ABR, Active breakpoint cluster region-related protein, Bos taurus

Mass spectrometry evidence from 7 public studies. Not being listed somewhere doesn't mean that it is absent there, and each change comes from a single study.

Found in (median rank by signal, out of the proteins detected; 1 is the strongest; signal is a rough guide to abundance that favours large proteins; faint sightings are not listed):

  arcuate nucleus | #610 of 4300 (1 study)
  cerebral cortex | #560 of 1200 (1 study)
  MDBK cells | #1300 of 3100 (1 study)
  kidney | #1700 of 5200 (1 study)
  MDBK cells (Bos taurus with Caprine alphaherpesvirus 1) | #1400 of 3100 (1 study)
  anterior pituitary | #2000 of 3800 (1 study)
  granulosa cells | #2200 of 4100 (1 study)
  myoblasts | #2900 of 4800 (1 study)

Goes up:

  primary bovine myoblast lines derived from skeletal muscle and expanded in culture; conventional differentiation medium vs undifferentiated myoblasts in myoblast medium: 1.4x (n=2)